## Proteins of newborn wild-type pig skeletal muscle [1-358 of 1435]

Skeletal muscle was taken from wild-type domestic piglets less than one week old. They were the controls in a study of a pig model of Duchenne muscular dystrophy. Whole tissue was pulverised, lysed and digested, and proteins were quantified without labels.

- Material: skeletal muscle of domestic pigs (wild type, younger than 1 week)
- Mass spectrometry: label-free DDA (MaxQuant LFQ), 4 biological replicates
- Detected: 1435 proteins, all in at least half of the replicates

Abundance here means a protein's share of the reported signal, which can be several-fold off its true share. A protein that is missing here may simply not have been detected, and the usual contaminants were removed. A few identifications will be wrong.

- MYH1 Myosin-1: 160000 ppm
- XP_020931560.1 titin: 70000 ppm
- ACTA1 Actin, alpha skeletal muscle: 64000 ppm
- MYH7 Myosin-7: 48000 ppm
- MYH2 Myosin-2: 39000 ppm
- NP_999539.2 myosin light chain 1/3, skeletal muscle isoform: 33000 ppm
- CKM Creatine kinase M-type: 26000 ppm
- XP_020936634.1 tropomyosin beta chain isoform X1: 23000 ppm
- NP_001006592.1 myosin regulatory light chain 2, skeletal muscle isoform: 19000 ppm
- GAPDH Glyceraldehyde-3-phosphate dehydrogenase: 17000 ppm
- XP_020942626.1 hemoglobin subunit alpha-like: 16000 ppm
- NP_001230595.1 alpha-actinin-2: 16000 ppm
- TNNT3 Troponin T, fast skeletal muscle: 14000 ppm
- XP_020943663.1 fructose-bisphosphate aldolase A isoform X4: 14000 ppm
- ALB Albumin: 13000 ppm
- MYH4 Myosin-4: 13000 ppm
- XP_020921928.1 myosin-8 isoform X1: 12000 ppm
- TPM1 Tropomyosin alpha-1 chain: 11000 ppm
- XP_005657826.1 filamin-C isoform X5: 9900 ppm
- XP_020941340.1 sarcoplasmic/endoplasmic reticulum calcium ATPase 1 isoform X1: 9100 ppm
- XP_020931125.1 nebulin: 8800 ppm
- HBB Hemoglobin subunit beta: 8400 ppm
- XP_020954782.1 pyruvate kinase PKM isoform X7: 8300 ppm
- ENO3 Beta-enolase: 8300 ppm
- XP_013853473.1 myosin-binding protein C, slow-type isoform X4: 7500 ppm
- XP_001929445.4 ATP synthase subunit beta, mitochondrial: 6700 ppm
- XP_003122636.2 glycogen phosphorylase, muscle form: 6500 ppm
- XP_005670706.1 myosin regulatory light chain 2, ventricular/cardiac muscle isoform isoform X1: 6400 ppm
- DES Desmin: 5900 ppm
- XP_020934104.1 phosphoglycerate mutase 2 isoform X1: 5300 ppm
- NP_001231582.1 serotransferrin precursor: 5200 ppm
- ATP5F1A ATP synthase F(1) complex subunit alpha, mitochondrial: 4700 ppm
- NP_001231082.1 malate dehydrogenase, mitochondrial: 4700 ppm
- XP_005657482.2 LIM domain-binding protein 3: 4500 ppm
- XP_020931561.1 myomesin-2: 4300 ppm
- NP_001001862.1 troponin C, skeletal muscle: 4300 ppm
- LDHA L-lactate dehydrogenase A chain: 4100 ppm
- XP_005654459.1 elongation factor 1-alpha 1 isoform X1: 3800 ppm
- TPI1 Triosephosphate isomerase: 3700 ppm
- TPM3 Tropomyosin alpha-3 chain: 3400 ppm
- NP_001027530.1 troponin I, fast skeletal muscle: 3200 ppm
- XP_003133393.1 ADP/ATP translocase 1: 3100 ppm
- MB Myoglobin: 3000 ppm
- XP_003122540.1 alpha-actinin-3 isoform X2: 3000 ppm
- XP_005665357.1 myomesin-1 isoform X1: 2800 ppm
- VIM Vimentin: 2800 ppm
- XP_020946026.1 plectin isoform X4: 2700 ppm
- XP_020954894.1 myosin-6 isoform X2: 2700 ppm
- NP_001157479.1 isocitrate dehydrogenase: 2600 ppm
- NP_999540.1 four and a half LIM domains protein 1: 2600 ppm
- XP_020937947.1 creatine kinase S-type, mitochondrial isoform X1: 2600 ppm
- XP_013836784.2 myosin-3: 2500 ppm
- PGK1 Phosphoglycerate kinase 1: 2400 ppm
- XP_020922813.1 collagen alpha-1(I) chain isoform X2: 2400 ppm
- MYOZ1 Myozenin-1: 2400 ppm
- XP_003122400.2 tubulin beta-4B chain: 2300 ppm
- ACO2 Aconitate hydratase, mitochondrial: 2300 ppm
- NP_001265702.1 myosin light chain 3: 2300 ppm
- XP_020944232.1 calsequestrin-1 isoform X1: 2200 ppm
- NP_001230836.1 heat shock cognate 71 kDa protein: 2200 ppm
- XP_005660429.1 alpha-1-acid glycoprotein isoform X2: 2200 ppm
- XP_020942363.1 sarcalumenin isoform X3: 2100 ppm
- XP_020934123.1: 2100 ppm
- XP_003354050.1 elongation factor 2 isoform X1: 2000 ppm
- XP_020948514.1 myosin light chain 6B: 1900 ppm
- MDH1 Malate dehydrogenase, cytoplasmic: 1900 ppm
- XP_020933437.1 elongation factor 1-alpha 2: 1900 ppm
- XP_020931400.1 collagen alpha-3(VI) chain: 1800 ppm
- XP_003357976.1 actin, cytoplasmic 2: 1800 ppm
- XP_020950938.1 alpha-enolase isoform X1: 1800 ppm
- XP_003127419.3 myosin-binding protein C, fast-type: 1800 ppm
- XP_005661718.1 myotilin isoform X2: 1700 ppm
- XP_020949232.1 phosphoglucomutase-1 isoform X2: 1700 ppm
- HSPB1 Heat shock protein beta-1: 1700 ppm
- AK1 Adenylate kinase isoenzyme 1: 1600 ppm
- CRYAB Alpha-crystallin B chain: 1600 ppm
- UBA52/UBC Ubiquitin-ribosomal protein eL40 fusion protein: 1500 ppm
- XP_020939010.1 obscurin isoform X7: 1500 ppm
- GPI Glucose-6-phosphate isomerase: 1400 ppm
- XP_020955502.1 histone H2B type 1-J: 1400 ppm
- XP_020954092.1 histone H2A type 1: 1400 ppm
- XP_005666120.1 heat shock protein HSP 90-beta isoform X1: 1400 ppm
- CA3 Carbonic anhydrase 3: 1400 ppm
- P62802 Histone H4: 1400 ppm
- GOT1 Aspartate aminotransferase, cytoplasmic: 1400 ppm
- FABP3 Fatty acid-binding protein, heart: 1400 ppm
- NP_001163988.1 actin, alpha cardiac muscle 1: 1300 ppm
- XP_005666204.1 cytochrome c oxidase subunit 5A, mitochondrial: 1300 ppm
- TNNC1 Troponin C, slow skeletal and cardiac muscles: 1300 ppm
- XP_020923211.1 14-3-3 protein epsilon isoform X2: 1300 ppm
- APOA1 Apolipoprotein A-I: 1200 ppm
- XP_013849669.2 neuroblast differentiation-associated protein AHNAK: 1200 ppm
- XP_003127107.1 heat shock protein beta-6: 1200 ppm
- AFP Alpha-fetoprotein: 1200 ppm
- PFKM ATP-dependent 6-phosphofructokinase, muscle type: 1200 ppm
- GOT2 Aspartate aminotransferase, mitochondrial: 1200 ppm
- XP_005652426.1 alpha-2-HS-glycoprotein: 1200 ppm
- LDHB L-lactate dehydrogenase B chain: 1200 ppm
- XP_020919722.1 troponin I, slow skeletal muscle isoform X1: 1200 ppm
- TNNT1 Troponin T, slow skeletal muscle: 1200 ppm
- XP_020944105.1 prelamin-A/C isoform X1: 1100 ppm
- XP_020957416.1 PDZ and LIM domain protein 5 isoform X10: 1100 ppm
- HADHA Trifunctional enzyme subunit alpha, mitochondrial: 1100 ppm
- ATP2A2 Sarcoplasmic/endoplasmic reticulum calcium ATPase 2: 1100 ppm
- XP_020946577.1 glycerol-3-phosphate dehydrogenase: 1100 ppm
- NP_001302639.1 tubulin alpha-1A chain: 1000 ppm
- NP_001241645.1 60 kDa heat shock protein, mitochondrial: 1000 ppm
- XP_001926664.3 cytochrome b-c1 complex subunit 1, mitochondrial isoform X4: 1000 ppm
- XP_005655336.1 very long-chain specific acyl-CoA dehydrogenase, mitochondrial isoform X3: 990 ppm
- XP_020920663.1 ATP synthase subunit gamma, mitochondrial isoform X3: 920 ppm
- XP_003359596.1 kelch-like protein 41: 900 ppm
- XP_020956481.1 myosin light chain 5 isoform X2: 880 ppm
- SDHA Succinate dehydrogenase [ubiquinone] flavoprotein subunit, mitochondrial: 860 ppm
- VDAC2 Non-selective voltage-gated ion channel VDAC2: 820 ppm
- XP_003124542.3 tripartite motif-containing protein 72: 820 ppm
- XP_005672670.3 annexin A6: 810 ppm
- XP_005659575.1 tropomyosin alpha-1 chain isoform X7: 800 ppm
- VDAC1 Non-selective voltage-gated ion channel VDAC1: 800 ppm
- PPIA Peptidyl-prolyl cis-trans isomerase A: 800 ppm
- XP_005661752.1 stress-70 protein, mitochondrial: 790 ppm
- ANXA2 Annexin A2: 770 ppm
- XP_020951143.1 basement membrane-specific heparan sulfate proteoglycan core protein isoform X5: 750 ppm
- NP_001001534.1 ryanodine receptor 1: 750 ppm
- CS Citrate synthase, mitochondrial: 740 ppm
- NP_001001867.1 galectin-1: 740 ppm
- XP_020937731.1 uncharacterized protein LOC110258824: 720 ppm, seen in 3 of 4
- NP_998993.1 IgG heavy chain precursor: 700 ppm
- HSP90AA1 Heat shock protein HSP 90-alpha: 680 ppm
- NP_001072131.1 Parkinson disease protein 7: 650 ppm
- HADH Hydroxyacyl-coenzyme A dehydrogenase, mitochondrial: 640 ppm
- XP_020930365.1 long-chain-fatty-acid--CoA ligase 1 isoform X1: 630 ppm
- XP_020934722.1 2-oxoglutarate dehydrogenase, mitochondrial isoform X3: 620 ppm
- XP_003355931.2 alpha-actinin-4 isoform X3: 610 ppm
- XP_020951193.1 myomesin-3 isoform X2: 600 ppm
- NP_001335901.1 trifunctional enzyme subunit beta, mitochondrial: 600 ppm
- XP_013849361.2 spectrin alpha chain, non-erythrocytic 1: 600 ppm
- XP_003124603.3 cytochrome b-c1 complex subunit 2, mitochondrial: 590 ppm
- CFL2 Cofilin-2: 580 ppm
- MT-CO2 Cytochrome c oxidase subunit 2: 570 ppm
- NP_001231613.1 ATP synthase subunit d, mitochondrial: 570 ppm
- XP_003124563.3 elongation factor Tu, mitochondrial: 570 ppm
- NP_001231061.1 serpin H1 precursor: 560 ppm
- DLD Dihydrolipoyl dehydrogenase, mitochondrial: 560 ppm
- XP_003132938.1 phosphatidylethanolamine-binding protein 1 isoform X1: 550 ppm
- XP_005657046.1 fructose-bisphosphate aldolase C isoform X1: 550 ppm
- AKR1B1 Aldo-keto reductase family 1 member B1: 540 ppm
- XP_020942944.1 MICOS complex subunit MIC60 isoform X5: 540 ppm
- XP_020940122.1 laminin subunit alpha-2: 540 ppm
- PDLIM3 PDZ and LIM domain protein 3: 540 ppm
- XP_020955153.1 acyl-coenzyme A thioesterase 1-like: 530 ppm
- XP_020956357.1 synaptopodin-2 isoform X1: 530 ppm
- XP_020926755.1 collagen alpha-1(VI) chain: 520 ppm
- XP_020930114.1 myc box-dependent-interacting protein 1 isoform X1: 510 ppm
- ATP5PO ATP synthase peripheral stalk subunit OSCP, mitochondrial: 510 ppm
- NP_001231327.1 pyruvate dehydrogenase E1 component subunit beta, mitochondrial: 510 ppm
- NP_001165839.1 cysteine and glycine-rich protein 3: 510 ppm
- XP_005672173.1 NADH-ubiquinone oxidoreductase 75 kDa subunit, mitochondrial: 500 ppm
- NP_001157984.1 phosphate carrier protein, mitochondrial: 490 ppm
- XP_020949365.1 cytochrome c oxidase subunit 4 isoform 1, mitochondrial: 490 ppm
- NP_001231345.1 profilin-1: 480 ppm
- XP_020947197.1 myosin-9: 480 ppm
- XP_020926226.1 microtubule-associated protein 4 isoform X1: 460 ppm
- XP_005667358.1 acetyl-CoA acetyltransferase, mitochondrial isoform X1: 460 ppm
- XP_001927830.4 78 kDa glucose-regulated protein isoform X2: 460 ppm
- XP_005662019.1 14-3-3 protein gamma: 460 ppm
- XP_020941477.1 mimecan isoform X1: 450 ppm
- IDH3A Isocitrate dehydrogenase [NAD] subunit alpha, mitochondrial: 440 ppm
- XP_003360292.2 pyruvate dehydrogenase E1 component subunit alpha, somatic form, mitochondrial: 440 ppm
- XP_005664555.1 cytochrome c oxidase subunit 6B1 isoform X1: 430 ppm
- XP_003125491.1 cytochrome c1, heme protein, mitochondrial: 420 ppm
- NP_001258644.1 laminin subunit gamma-1 precursor: 420 ppm
- XP_020922642.1 polymerase I and transcript release factor: 420 ppm
- XP_020932660.1 NAD(P) transhydrogenase, mitochondrial isoform X1: 420 ppm
- VCL Vinculin: 410 ppm
- XP_020935204.1 dystrophin isoform X3: 410 ppm
- XP_020921244.1 succinate--CoA ligase: 410 ppm
- ATP2A3 Sarcoplasmic/endoplasmic reticulum calcium ATPase 3: 410 ppm
- XP_020934637.1 heterogeneous nuclear ribonucleoproteins A2/B1 isoform X1: 400 ppm
- NP_999292.2 superoxide dismutase: 400 ppm
- XP_020956671.1 WD repeat-containing protein 1: 400 ppm
- XP_003133690.2 fibronectin: 400 ppm
- XP_001928934.3 C->U-editing enzyme APOBEC-2: 400 ppm
- HSPA1B Heat shock 70 kDa protein 1B: 390 ppm
- XP_003355292.1 ATP synthase F(0) complex subunit B1, mitochondrial: 390 ppm
- VCP Transitional endoplasmic reticulum ATPase: 390 ppm
- NP_001038058.1 myozenin-2: 390 ppm
- XP_003130317.3 laminin subunit beta-1: 390 ppm
- FH Fumarate hydratase, mitochondrial: 390 ppm
- SOD1 Superoxide dismutase [Cu-Zn]: 390 ppm
- NP_001034835.1 fatty acid-binding protein 5: 380 ppm
- NP_001231332.1 electron transfer flavoprotein subunit alpha, mitochondrial: 380 ppm
- XP_003123039.1 ATP synthase subunit delta, mitochondrial: 380 ppm
- TUBB Tubulin beta chain: 370 ppm
- XP_020938158.1 collagen alpha-2(VI) chain: 370 ppm
- XP_003122486.1 NADH dehydrogenase: 360 ppm
- XP_020945654.1 calsequestrin-2: 360 ppm
- XP_020919685.1 heterogeneous nuclear ribonucleoprotein K isoform X3: 350 ppm
- XP_003125105.1 poly(rC)-binding protein 1: 350 ppm
- RPSA Small ribosomal subunit protein uS2: 350 ppm
- RACK1 Small ribosomal subunit protein RACK1: 340 ppm
- XP_020920078.1 atypical kinase COQ8A, mitochondrial: 330 ppm
- XP_003125211.1 calmodulin: 330 ppm
- NP_001182437.1 glycogen: 330 ppm
- FBN1 Fibrillin-1: 330 ppm
- RPLP1 Large ribosomal subunit protein P1: 320 ppm
- XP_013851968.1 collagen alpha-1(XIV) chain isoform X3: 320 ppm
- NP_001362314.1 reticulon-4 isoform 1: 320 ppm
- XP_020923425.1 mitochondrial 2-oxoglutarate/malate carrier protein isoform X1: 320 ppm
- XP_005655471.1 AMP deaminase 1 isoform X3: 320 ppm
- NP_001231795.1 60S acidic ribosomal protein P2: 320 ppm
- APOA4 Apolipoprotein A-IV: 320 ppm
- NP_001231066.1 ATP synthase subunit g, mitochondrial: 310 ppm
- XP_005660855.3 elongation factor 1-gamma: 310 ppm
- NP_001231403.1 peroxiredoxin-2: 310 ppm
- XP_020944416.1 14-3-3 protein zeta/delta isoform X1: 310 ppm
- CALR Calreticulin: 310 ppm
- NP_001177104.1 enoyl-CoA hydratase, mitochondrial: 310 ppm
- XP_020946118.1 elongation factor 1-delta isoform X2: 300 ppm
- XP_020955504.1 histone H2B type 1-K: 300 ppm
- ATP1A2 Sodium/potassium-transporting ATPase subunit alpha-2: 300 ppm
- XP_020922086.1 protein disulfide-isomerase: 300 ppm
- NP_001182041.1 protein disulfide-isomerase A3 precursor: 300 ppm
- XP_003127050.1 cytochrome b-c1 complex subunit Rieske, mitochondrial: 300 ppm
- XP_013833854.1 serpin A3-8: 300 ppm
- GDI2 Rab GDP dissociation inhibitor beta: 290 ppm
- XP_003353842.1 stress-induced-phosphoprotein 1: 280 ppm
- TPT1 Translationally-controlled tumor protein: 280 ppm
- ACADL Long-chain specific acyl-CoA dehydrogenase, mitochondrial: 270 ppm
- SMPX Small muscular protein: 270 ppm
- NP_001191699.1 ADP-ribose glycohydrolase MACROD1: 270 ppm
- XP_020921708.1 clathrin heavy chain 1 isoform X3: 270 ppm
- NP_001230268.1 lumican precursor: 270 ppm
- CYCS Cytochrome c: 270 ppm
- XP_020952403.1 peroxiredoxin-1: 270 ppm
- NP_001161110.1 3-ketoacyl-CoA thiolase, mitochondrial: 270 ppm
- XP_020929418.1 nidogen-1 isoform X2: 270 ppm
- XP_020932224.1 T-complex protein 1 subunit epsilon isoform X1: 260 ppm
- XP_020954007.1 synemin: 260 ppm
- SERPINA1 Alpha-1-antitrypsin: 260 ppm
- XP_005656086.1 F-actin-capping protein subunit beta isoform X2: 260 ppm
- COX5B Cytochrome c oxidase subunit 5B, mitochondrial: 260 ppm
- XP_003129266.2 annexin A5: 260 ppm
- XP_020942457.1 NADH dehydrogenase: 260 ppm
- XP_020943881.1 spectrin beta chain, non-erythrocytic 1 isoform X1: 260 ppm
- LMCD1 LIM and cysteine-rich domains protein 1: 260 ppm
- ETFB Electron transfer flavoprotein subunit beta: 260 ppm
- XP_003126608.2 NADH dehydrogenase: 260 ppm
- XP_020931181.1 calcium-binding mitochondrial carrier protein Aralar1 isoform X4: 260 ppm
- XP_020941276.1 histone-lysine N-methyltransferase SMYD1 isoform X1: 260 ppm
- XP_005673018.1 14-3-3 protein beta/alpha: 250 ppm
- HSP90B1 Endoplasmin: 250 ppm
- XP_020947462.1 nascent polypeptide-associated complex subunit alpha isoform X1: 250 ppm
- XP_003123930.2 lamin-B1: 250 ppm
- NP_001231453.1 fibrinogen gamma chain precursor: 250 ppm
- NP_001177126.1 NADH dehydrogenase: 250 ppm
- XP_005653783.1 myosin-binding protein H isoform X1: 250 ppm
- HMGB1 High mobility group protein B1: 250 ppm
- SUCLG1 Succinate--CoA ligase [ADP/GDP-forming] subunit alpha, mitochondrial: 250 ppm
- NP_001172101.1 ubiquinol-cytochrome c reductase binding protein: 250 ppm
- XP_020923476.1 eukaryotic translation initiation factor 5A-1 isoform X2: 250 ppm
- XP_005663322.1 nestin: 240 ppm
- XP_020936397.1 filamin-A isoform X10: 240 ppm
- XP_020929117.1 BAG family molecular chaperone regulator 3: 240 ppm
- NP_999472.1 10 kDa heat shock protein, mitochondrial: 240 ppm
- XP_020941497.1 UTP--glucose-1-phosphate uridylyltransferase isoform X1: 240 ppm
- XP_003357019.1 vitamin D-binding protein: 240 ppm
- ACADM Medium-chain specific acyl-CoA dehydrogenase, mitochondrial: 230 ppm
- NP_001230584.1 collagen alpha-2(I) chain precursor: 230 ppm
- NP_001229990.1 alpha-actinin-1: 230 ppm
- NP_001231042.1 fibrinogen beta chain precursor: 230 ppm
- NP_001231460.1 thioredoxin-dependent peroxide reductase, mitochondrial: 230 ppm
- CAT Catalase: 230 ppm
- NP_001090942.2 cytochrome c oxidase subunit 6C: 230 ppm
- XP_020942022.1 protein NipSnap homolog 2: 230 ppm
- XP_001928370.3 tubulin alpha-4A chain: 230 ppm
- XP_020921358.1 talin-1 isoform X5: 230 ppm
- RPL6 Large ribosomal subunit protein eL6: 230 ppm
- NP_001033089.1 peptidyl-prolyl cis-trans isomerase FKBP1A: 230 ppm
- XP_020922357.1 muscle-related coiled-coil protein: 230 ppm
- XP_003128108.1 40S ribosomal protein S8: 220 ppm
- XP_013848978.1 perilipin-2 isoform X3: 220 ppm
- XP_001926332.2 short/branched chain specific acyl-CoA dehydrogenase, mitochondrial: 220 ppm
- MSN Moesin: 220 ppm
- CFL1 Cofilin-1: 220 ppm
- XP_005665516.1 cytochrome b-c1 complex subunit 6, mitochondrial isoform X1: 220 ppm
- NP_999159.1 dihydrolipoyllysine-residue acetyltransferase component of pyruvate dehydrogenase complex, mitochondrial precursor: 220 ppm
- XP_005662840.1 40S ribosomal protein S7: 220 ppm
- XP_003359054.1 ES1 protein homolog, mitochondrial: 220 ppm
- NP_001193276.1 periostin isoform 1 precursor: 220 ppm
- NP_001230356.1 T-complex protein 1 subunit alpha: 210 ppm
- XP_003125231.4 leucine-rich PPR motif-containing protein, mitochondrial: 210 ppm
- XP_001928618.3 synaptopodin 2-like protein isoform X1: 210 ppm
- XP_020936016.1 ubiquitin-like modifier-activating enzyme 1: 210 ppm
- XP_020955035.1 spectrin beta chain, erythrocytic: 210 ppm
- NP_001191212.1 40S ribosomal protein S4, X isoform: 210 ppm
- XP_005663515.1 tropomodulin-4 isoform X1: 210 ppm
- XP_020954051.1 protein NDRG2 isoform X2: 210 ppm
- TMSB4 Thymosin beta-4: 200 ppm
- XP_003133833.1 NADH dehydrogenase: 200 ppm
- NP_001139772.1 fascin: 200 ppm
- RPS18 Small ribosomal subunit protein uS13: 200 ppm
- XP_003129051.1 electron transfer flavoprotein-ubiquinone oxidoreductase, mitochondrial isoform X1: 200 ppm
- NP_001163991.1 T-complex protein 1 subunit beta: 200 ppm
- XP_020946854.1 carnitine O-palmitoyltransferase 1, muscle isoform isoform X1: 200 ppm
- RPS12 Small ribosomal subunit protein eS12: 200 ppm
- XP_020927108.1 ATP synthase-coupling factor 6, mitochondrial: 200 ppm
- NP_001090937.1 cytochrome c oxidase subunit NDUFA4: 200 ppm
- FABP4 Fatty acid-binding protein, adipocyte: 200 ppm
- NP_001177161.2 2,4-dienoyl-CoA reductase, mitochondrial: 200 ppm
- NP_001093666.1 eukaryotic initiation factor 4A-I: 200 ppm
- NP_001090924.1 F-actin-capping protein subunit alpha-2: 190 ppm
- XP_020930619.1 nucleolin isoform X2: 190 ppm
- LAP3 Cytosol aminopeptidase: 190 ppm
- PPP2R1A Serine/threonine-protein phosphatase 2A 65 kDa regulatory subunit A alpha isoform: 190 ppm
- ATP5ME ATP synthase F(0) complex subunit e, mitochondrial: 190 ppm
- HP Haptoglobin: 190 ppm, seen in 3 of 4
- XP_020940050.1 PDZ and LIM domain protein 7 isoform X11: 190 ppm
- NP_001231109.1 T-complex protein 1 subunit gamma: 190 ppm
- RPS3 Small ribosomal subunit protein uS3: 190 ppm
- XP_020928360.1 GTP-binding nuclear protein Ran: 190 ppm
- NP_001230485.1 prohibitin-2: 180 ppm
- XP_020945244.1 transgelin-2: 180 ppm
- XP_020936881.1 14 kDa phosphohistidine phosphatase isoform X8: 180 ppm
- NP_001161104.2 fructose-1,6-bisphosphatase isozyme 2: 180 ppm
- XP_020937243.1 cytoplasmic dynein 1 heavy chain 1: 180 ppm
- RPLP0 Large ribosomal subunit protein uL10: 180 ppm
- NP_001106913.1 protein unc-45 homolog B: 180 ppm
- SDHB Succinate dehydrogenase [ubiquinone] iron-sulfur subunit, mitochondrial: 180 ppm
- XP_020952581.1 nuclease-sensitive element-binding protein 1: 180 ppm
- XP_005670994.1 catechol O-methyltransferase isoform X1: 180 ppm
- NP_001131091.1 40S ribosomal protein S3a: 180 ppm
- NP_001272902.1 enoyl-CoA delta isomerase 1, mitochondrial: 180 ppm
- XP_005659919.2 60S ribosomal protein L4: 180 ppm
- XP_005654810.2 heterogeneous nuclear ribonucleoprotein M isoform X1: 180 ppm
- DBI Acyl-CoA-binding protein: 180 ppm
- XP_020948035.1 alpha-2-macroglobulin isoform X2: 180 ppm
- NP_001230725.1 NADH dehydrogenase: 180 ppm
- XP_020921798.1 rho GDP-dissociation inhibitor 1 isoform X2: 170 ppm
- XP_005668988.1 nucleoside diphosphate kinase A isoform X1: 170 ppm
- XP_020930797.1 heterogeneous nuclear ribonucleoprotein A3 isoform X5: 170 ppm
- XP_003121938.1 40S ribosomal protein S6 isoform X1: 170 ppm
- XP_020919974.1 bifunctional glutamate/proline--tRNA ligase isoform X2: 170 ppm
- XP_020939989.1 heterogeneous nuclear ribonucleoprotein H isoform X7: 170 ppm
- XP_003358947.2 T-complex protein 1 subunit theta: 170 ppm
- XP_013854004.1 EH domain-containing protein 2: 170 ppm
- DCN Decorin: 170 ppm
- XP_020935134.1 apoptosis-inducing factor 1, mitochondrial isoform X1: 170 ppm
- XP_005656819.2 acyl carrier protein, mitochondrial isoform X1: 160 ppm
- XP_003121223.2 beta-taxilin isoform X1: 160 ppm
- NP_001233172.1 carnitine O-palmitoyltransferase 2, mitochondrial precursor: 160 ppm
- VDAC3 Non-selective voltage-gated ion channel VDAC3: 160 ppm
- XP_020957142.1 fibrinogen alpha chain isoform X1: 160 ppm
- RPL3 Large ribosomal subunit protein uL3: 160 ppm
- XP_003125148.1 T-complex protein 1 subunit delta: 160 ppm
- MIF Macrophage migration inhibitory factor: 160 ppm
- ATP5MF ATP synthase F(0) complex subunit f, mitochondrial: 160 ppm
- XP_003355850.1 ubiquinone biosynthesis protein COQ9, mitochondrial: 160 ppm
- XP_003135175.1 3-hydroxyacyl-CoA dehydrogenase type-2 isoform X1: 160 ppm

Myofibrillar proteins dominate: fast and slow myosin heavy chains, titin, skeletal actin, myosin light chains, troponins and nebulin, with creatine kinase and glycolytic enzymes close behind. Myosin-8, the perinatal myosin heavy chain, ranks highly as expected at this age. Haemoglobin, albumin and serotransferrin come from blood in the tissue.